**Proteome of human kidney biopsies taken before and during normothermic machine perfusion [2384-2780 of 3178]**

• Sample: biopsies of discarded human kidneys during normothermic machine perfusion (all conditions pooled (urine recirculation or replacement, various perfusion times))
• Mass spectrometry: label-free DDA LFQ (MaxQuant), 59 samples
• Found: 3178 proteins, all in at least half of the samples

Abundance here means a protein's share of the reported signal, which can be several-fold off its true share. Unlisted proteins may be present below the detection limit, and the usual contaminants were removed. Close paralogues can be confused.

| gene | abundance (ppm) | seen in |
| --- | --- | --- |
| MRC1 | 9.6 | 39/59 |
| UBXN4 | 9.6 | 40/59 |
| EGFR | 9.6 | 44/59 |
| POGLUT3 | 9.6 | 58/59 |
| LEMD2 | 9.6 | 50/59 |
| GALNS | 9.6 | 54/59 |
| SERPIND1 | 9.6 | 41/59 |
| SPTLC1 | 9.5 | 37/59 |
| TPD52L2 | 9.5 | 41/59 |
| GPNMB | 9.5 | 46/59 |
| PTGIS | 9.5 | 45/59 |
| CLPX | 9.5 | 46/59 |
| ACSS2 | 9.5 | 46/59 |
| MRPL32 | 9.5 | 46/59 |
| CNOT1 | 9.5 | 45/59 |
| HNRNPK | 9.5 | 49/59 |
| RASAL1 | 9.5 | 51/59 |
| DERL1 | 9.4 | 51/59 |
| RELA | 9.4 | 44/59 |
| DYNLT3 | 9.4 | 49/59 |
| SCO2 | 9.4 | 51/59 |
| RELCH | 9.4 | 54/59 |
| CARMIL1 | 9.4 | 50/59 |
| RAB4B | 9.3 | 46/59 |
| LTF | 9.3 | 49/59 |
| GPAT3 | 9.3 | 48/59 |
| CDC5L | 9.3 | 48/59 |
| RUSF1 | 9.3 | 41/59 |
| WARS2 | 9.3 | 48/59 |
| TBC1D17 | 9.3 | 47/59 |
| SLC1A5 | 9.3 | 50/59 |
| EIF2A | 9.3 | 48/59 |
| EIF3J | 9.2 | 48/59 |
| MINDY1 | 9.2 | 44/59 |
| DHCR7 | 9.2 | 48/59 |
| TBCD | 9.2 | 55/59 |
| KYNU | 9.2 | 51/59 |
| PLAA | 9.2 | 48/59 |
| PACSIN3 | 9.1 | 37/59 |
| EFEMP1 | 9.1 | 43/59 |
| SUB1 | 9.1 | 39/59 |
| TK2 | 9.1 | 50/59 |
| MTOR | 9 | 50/59 |
| ITM2B | 9 | 54/59 |
| STAG2 | 9 | 40/59 |
| CIAO1 | 9 | 46/59 |
| AGPAT5 | 9 | 42/59 |
| TAMM41 | 8.9 | 43/59 |
| CHMP5 | 8.9 | 57/59 |
| APPL2 | 8.9 | 44/59 |
| H2AX | 8.9 | 35/59 |
| PIP4K2A | 8.9 | 55/59 |
| IGLV3-9/IGLV3-21/IGLV3-12 | 8.9 | 36/59 |
| COQ3 | 8.9 | 41/59 |
| MAVS | 8.9 | 48/59 |
| MPP1 | 8.9 | 51/59 |
| TUBB2B | 8.8 | 56/59 |
| UAP1L1 | 8.8 | 52/59 |
| C8B | 8.8 | 41/59 |
| ERLIN1 | 8.8 | 53/59 |
| DPYD | 8.8 | 40/59 |
| GBP1 | 8.8 | 43/59 |
| HCLS1 | 8.8 | 51/59 |
| TM9SF4 | 8.8 | 53/59 |
| NOP56 | 8.8 | 48/59 |
| RABGGTB | 8.8 | 51/59 |
| LYRM4 | 8.7 | 45/59 |
| FAAH | 8.7 | 48/59 |
| TIMM9 | 8.7 | 47/59 |
| CDS2 | 8.7 | 39/59 |
| ADSS1 | 8.7 | 52/59 |
| TM9SF1 | 8.7 | 41/59 |
| PSMC1 | 8.7 | 48/59 |
| PDZD11 | 8.7 | 46/59 |
| AKR1C2 | 8.7 | 45/59 |
| AP1M2 | 8.7 | 45/59 |
| MANF | 8.6 | 48/59 |
| UBE2O | 8.6 | 30/59 |
| FTO | 8.6 | 47/59 |
| CASR | 8.6 | 45/59 |
| SERPINA4 | 8.6 | 36/59 |
| ALPL | 8.6 | 54/59 |
| TRIP6 | 8.6 | 47/59 |
| PDIA5 | 8.6 | 46/59 |
| CDV3 | 8.6 | 41/59 |
| MRPS31 | 8.6 | 44/59 |
| IDNK | 8.6 | 48/59 |
| MYO6 | 8.6 | 42/59 |
| RPS10 | 8.6 | 44/59 |
| SRM | 8.6 | 50/59 |
| PRODH | 8.6 | 43/59 |
| ROCK2 | 8.6 | 49/59 |
| SELENOO | 8.6 | 43/59 |
| MPRIP | 8.5 | 46/59 |
| NQO1 | 8.5 | 36/59 |
| PEA15 | 8.5 | 41/59 |
| NEK9 | 8.5 | 55/59 |
| CTBP2 | 8.5 | 47/59 |
| IGHG4 | 8.5 | 48/59 |
| MRPL49 | 8.5 | 58/59 |
| EIF2B5 | 8.5 | 39/59 |
| PHYHD1 | 8.4 | 49/59 |
| PEX11B | 8.4 | 50/59 |
| S100A16 | 8.4 | 56/59 |
| SCRIB | 8.3 | 49/59 |
| PKP4 | 8.3 | 57/59 |
| RBM39 | 8.3 | 51/59 |
| SETD3 | 8.3 | 52/59 |
| MRPL4 | 8.3 | 38/59 |
| PGP | 8.3 | 50/59 |
| SPATA20 | 8.3 | 46/59 |
| VPS26B | 8.3 | 50/59 |
| ACOT8 | 8.2 | 50/59 |
| THOP1 | 8.2 | 45/59 |
| NSDHL | 8.2 | 58/59 |
| RAB25 | 8.2 | 52/59 |
| WASHC4 | 8.2 | 56/59 |
| EFHD2 | 8.2 | 57/59 |
| BCL2L1 | 8.1 | 41/59 |
| AGPS | 8.1 | 39/59 |
| THOC6 | 8.1 | 30/59 |
| CARS1 | 8.1 | 57/59 |
| RAB3GAP2 | 8.1 | 57/59 |
| ACOX3 | 8.1 | 43/59 |
| VASN | 8.1 | 43/59 |
| SPON1 | 8.1 | 39/59 |
| VTA1 | 8.1 | 56/59 |
| FARSA | 8 | 54/59 |
| OSTF1 | 8 | 51/59 |
| PTRH2 | 8 | 52/59 |
| CLPB | 8 | 47/59 |
| CIAPIN1 | 8 | 45/59 |
| COA6 | 8 | 37/59 |
| GALNT11 | 8 | 44/59 |
| NUP93 | 8 | 44/59 |
| RANBP2 | 8 | 42/59 |
| SDCBP | 8 | 45/59 |
| CYBB | 8 | 51/59 |
| EPB42 | 8 | 38/59 |
| CSNK2B | 7.9 | 52/59 |
| VPS51 | 7.9 | 51/59 |
| TMSB4X | 7.9 | 50/59 |
| LSM2 | 7.9 | 56/59 |
| GALNT2 | 7.9 | 47/59 |
| FAM234A | 7.9 | 45/59 |
| OLFML3 | 7.9 | 38/59 |
| GNB4 | 7.9 | 48/59 |
| NUP155 | 7.9 | 47/59 |
| SLC2A9 | 7.8 | 46/59 |
| THYN1 | 7.8 | 39/59 |
| RCC1 | 7.8 | 52/59 |
| EXOC3 | 7.8 | 50/59 |
| KLC4 | 7.8 | 41/59 |
| SNX18 | 7.8 | 39/59 |
| PVALB | 7.7 | 42/59 |
| SH3BGRL2 | 7.7 | 45/59 |
| PRKAB1 | 7.7 | 43/59 |
| LZTFL1 | 7.7 | 39/59 |
| CCDC51 | 7.7 | 48/59 |
| SRP72 | 7.7 | 52/59 |
| UBE4A | 7.7 | 43/59 |
| PRKACB | 7.6 | 42/59 |
| LZIC | 7.6 | 50/59 |
| ISCA2 | 7.6 | 38/59 |
| IGKV3-20/IGKV3D-20 | 7.6 | 33/59 |
| SRSF1 | 7.6 | 52/59 |
| PPP2CB | 7.6 | 42/59 |
| TNPO2 | 7.6 | 46/59 |
| LAMA1 | 7.6 | 48/59 |
| STUB1 | 7.6 | 47/59 |
| HSPBP1 | 7.6 | 48/59 |
| PTPN11 | 7.5 | 37/59 |
| ITGB4 | 7.5 | 46/59 |
| AGFG1 | 7.5 | 50/59 |
| BTN2A1/BTN2A2 | 7.5 | 48/59 |
| STAT2 | 7.5 | 42/59 |
| GMPR | 7.5 | 56/59 |
| TXN2 | 7.5 | 35/59 |
| NUP98 | 7.5 | 52/59 |
| GRSF1 | 7.5 | 56/59 |
| MRPL43 | 7.4 | 39/59 |
| ARMC1 | 7.4 | 35/59 |
| AHCYL2 | 7.4 | 36/59 |
| WDR91 | 7.4 | 52/59 |
| CNBP | 7.4 | 38/59 |
| NT5DC1 | 7.4 | 53/59 |
| C1QC | 7.3 | 31/59 |
| FIBP | 7.3 | 51/59 |
| FUBP3 | 7.3 | 41/59 |
| HCFC1 | 7.3 | 41/59 |
| TTC1 | 7.3 | 44/59 |
| LAMA4 | 7.3 | 56/59 |
| NUBP2 | 7.3 | 53/59 |
| RAB4A | 7.3 | 43/59 |
| GUCY1B1 | 7.3 | 32/59 |
| TOP2B | 7.3 | 39/59 |
| VPS28 | 7.3 | 37/59 |
| ITGB5 | 7.2 | 43/59 |
| MRPL18 | 7.2 | 39/59 |
| PEX14 | 7.2 | 48/59 |
| CDK5 | 7.2 | 57/59 |
| SERPINA5 | 7.2 | 44/59 |
| ARSL | 7.2 | 40/59 |
| MPI | 7.2 | 48/59 |
| MRPL3 | 7.1 | 43/59 |
| GMFG | 7.1 | 34/59 |
| ITPR1 | 7.1 | 55/59 |
| STARD9 | 7.1 | 37/59 |
| GNPDA2 | 7.1 | 37/59 |
| ELMOD2 | 7.1 | 38/59 |
| MRPL9 | 7.1 | 46/59 |
| MFSD10 | 7.1 | 51/59 |
| CUX1 | 7.1 | 45/59 |
| OCLN | 7.1 | 43/59 |
| CUL1 | 7.1 | 51/59 |
| ABRACL | 7 | 42/59 |
| MRPL21 | 7 | 54/59 |
| YES1 | 7 | 40/59 |
| NUDT8 | 7 | 46/59 |
| PPP1CC | 7 | 47/59 |
| PURB | 7 | 49/59 |
| RPS27 | 7 | 35/59 |
| FBXO22 | 7 | 52/59 |
| COQ7 | 6.9 | 49/59 |
| WDR5 | 6.9 | 31/59 |
| SRC | 6.9 | 49/59 |
| NEU1 | 6.9 | 51/59 |
| CPSF7 | 6.9 | 44/59 |
| EPS8 | 6.9 | 44/59 |
| STRN | 6.9 | 38/59 |
| SURF1 | 6.9 | 53/59 |
| PRPS1 | 6.9 | 52/59 |
| NASP | 6.8 | 52/59 |
| HNRNPLL | 6.8 | 32/59 |
| GPM6B | 6.8 | 47/59 |
| EDF1 | 6.8 | 43/59 |
| RPE/RPEL1 | 6.8 | 39/59 |
| E9PAM4 | 6.8 | 49/59 |
| MSI2 | 6.8 | 44/59 |
| AMDHD2 | 6.8 | 45/59 |
| HBG1 | 6.8 | 33/59 |
| C4A | 6.8 | 55/59 |
| PMM2 | 6.7 | 56/59 |
| HOOK1 | 6.7 | 45/59 |
| ARFIP2 | 6.7 | 45/59 |
| HNRNPA3 | 6.7 | 51/59 |
| GIMAP4 | 6.7 | 45/59 |
| MFN1 | 6.7 | 50/59 |
| UGT3A1 | 6.7 | 33/59 |
| LANCL2 | 6.7 | 41/59 |
| TMEM245 | 6.7 | 55/59 |
| MYL6 | 6.7 | 44/59 |
| GSDMD | 6.6 | 40/59 |
| RPL26/RPL26L1 | 6.6 | 58/59 |
| CHMP6 | 6.6 | 43/59 |
| NDUFAF3 | 6.6 | 42/59 |
| ARFGEF2 | 6.6 | 31/59 |
| TMEM14C | 6.6 | 50/59 |
| CARM1 | 6.6 | 45/59 |
| TRAPPC5 | 6.6 | 53/59 |
| MRPS30 | 6.6 | 45/59 |
| SEC24B | 6.6 | 47/59 |
| ARFGEF1 | 6.5 | 41/59 |
| GLUD2 | 6.5 | 32/59 |
| MTIF2 | 6.5 | 46/59 |
| PSMB9 | 6.5 | 40/59 |
| ARAF | 6.5 | 41/59 |
| ALCAM | 6.5 | 39/59 |
| ABCF1 | 6.4 | 51/59 |
| HNRNPC | 6.4 | 38/59 |
| COMMD5 | 6.4 | 53/59 |
| FLNB | 6.4 | 48/59 |
| SELENOF | 6.4 | 51/59 |
| UQCC2 | 6.4 | 40/59 |
| FAM177A1 | 6.4 | 30/59 |
| SMAD2/SMAD3/SMAD9 | 6.4 | 40/59 |
| GLIPR2 | 6.3 | 46/59 |
| MRPL48 | 6.3 | 39/59 |
| SF1 | 6.3 | 46/59 |
| CD109 | 6.3 | 48/59 |
| TMEM120A | 6.3 | 51/59 |
| EARS2 | 6.3 | 37/59 |
| RFT1 | 6.3 | 50/59 |
| GLUL | 6.3 | 44/59 |
| PDAP1 | 6.3 | 39/59 |
| PRNP | 6.3 | 39/59 |
| MRPL17 | 6.2 | 54/59 |
| AMPD2 | 6.2 | 42/59 |
| NRM | 6.2 | 38/59 |
| FGGY | 6.2 | 46/59 |
| RRM2B | 6.2 | 47/59 |
| SF3B6 | 6.2 | 39/59 |
| MTM1 | 6.2 | 48/59 |
| USP10 | 6.1 | 42/59 |
| CYP51A1 | 6.1 | 39/59 |
| MSRA | 6.1 | 41/59 |
| CHMP3 | 6.1 | 48/59 |
| ERI3 | 6.1 | 44/59 |
| IPO9 | 6.1 | 53/59 |
| STAT5B/STAT5A | 6.1 | 34/59 |
| EIF1 | 6.1 | 45/59 |
| NCALD | 6 | 39/59 |
| MGMT | 6 | 35/59 |
| PPP1R12B | 6 | 32/59 |
| GALT | 6 | 36/59 |
| YARS2 | 6 | 43/59 |
| SLC12A9 | 6 | 45/59 |
| CORO7 | 6 | 44/59 |
| ABHD12 | 6 | 43/59 |
| AEBP1 | 6 | 40/59 |
| VPS52 | 6 | 43/59 |
| FKBP9 | 6 | 40/59 |
| MRPL11 | 6 | 42/59 |
| EPB41L3 | 5.9 | 31/59 |
| TARS2 | 5.9 | 45/59 |
| ATP11A | 5.9 | 42/59 |
| TBCE | 5.9 | 49/59 |
| PIR | 5.9 | 52/59 |
| LRRC57 | 5.9 | 42/59 |
| GLYCTK | 5.9 | 36/59 |
| SLC16A7 | 5.9 | 47/59 |
| ASMTL | 5.9 | 42/59 |
| NCAM1 | 5.9 | 39/59 |
| KPNA3 | 5.9 | 40/59 |
| CHCHD4 | 5.9 | 30/59 |
| STIM1 | 5.9 | 40/59 |
| PARS2 | 5.8 | 48/59 |
| SNCA | 5.8 | 31/59 |
| HDAC1 | 5.8 | 38/59 |
| SGPL1 | 5.8 | 49/59 |
| ATL2 | 5.8 | 46/59 |
| DCTD | 5.8 | 53/59 |
| RPL10 | 5.8 | 30/59 |
| KDM5B | 5.8 | 37/59 |
| KRAS | 5.8 | 30/59 |
| PPP3CA | 5.7 | 46/59 |
| PRKG1 | 5.7 | 41/59 |
| SRSF6 | 5.7 | 43/59 |
| HDDC3 | 5.7 | 44/59 |
| AIG1 | 5.7 | 38/59 |
| TCEAL3/TCEAL6/TCEAL5 | 5.7 | 35/59 |
| UBXN6 | 5.7 | 41/59 |
| BPNT2 | 5.7 | 42/59 |
| NDUFB2 | 5.7 | 33/59 |
| EXOC2 | 5.7 | 48/59 |
| EIF2B3 | 5.6 | 42/59 |
| RECQL | 5.6 | 43/59 |
| EEFSEC | 5.6 | 37/59 |
| STAMBP | 5.6 | 40/59 |
| ITGA7 | 5.6 | 39/59 |
| DPM3 | 5.6 | 47/59 |
| MRPL14 | 5.6 | 45/59 |
| MYEF2 | 5.6 | 36/59 |
| TIMM22 | 5.6 | 42/59 |
| SERPINE2 | 5.6 | 47/59 |
| WDR82 | 5.5 | 42/59 |
| EPM2AIP1 | 5.5 | 43/59 |
| AAK1 | 5.5 | 34/59 |
| TMEM87A | 5.5 | 46/59 |
| TMEM192 | 5.5 | 35/59 |
| SDC2 | 5.5 | 40/59 |
| HP1BP3 | 5.5 | 34/59 |
| PPP2R5E | 5.5 | 47/59 |
| TMEM72 | 5.5 | 40/59 |
| MOV10 | 5.4 | 40/59 |
| PUS1 | 5.4 | 49/59 |
| PI4KA | 5.4 | 49/59 |
| EPDR1 | 5.4 | 44/59 |
| ABCC4 | 5.4 | 46/59 |
| KIAA1217 | 5.4 | 41/59 |
| ITGA5 | 5.4 | 38/59 |
| PALS2 | 5.4 | 34/59 |
| PTPRC | 5.4 | 38/59 |
| SLC22A5 | 5.4 | 45/59 |
| SLC16A1 | 5.3 | 35/59 |
| LNPK | 5.3 | 42/59 |
| PAFAH2 | 5.3 | 42/59 |
| KPNA6/KPNA5 | 5.3 | 45/59 |
| SUN1 | 5.3 | 38/59 |
| PLA2G4A | 5.3 | 44/59 |
| WDFY3 | 5.3 | 30/59 |
| RTN4 | 5.3 | 41/59 |
| TUBB4A | 5.3 | 35/59 |
| GATD1 | 5.3 | 38/59 |
| ECSIT | 5.3 | 34/59 |
| BOLA2 | 5.3 | 34/59 |
| VCAM1 | 5.3 | 31/59 |
| PRPF6 | 5.3 | 44/59 |
| ATP6V0D2 | 5.2 | 39/59 |
| PAPSS2 | 5.2 | 37/59 |
| NECTIN2 | 5.2 | 36/59 |
| GOLM1 | 5.2 | 32/59 |
| ARMCX3 | 5.2 | 41/59 |
| NUDCD1 | 5.2 | 45/59 |
| PCYOX1L | 5.2 | 36/59 |
| NEDD4L | 5.1 | 49/59 |
| CHL1 | 5.1 | 33/59 |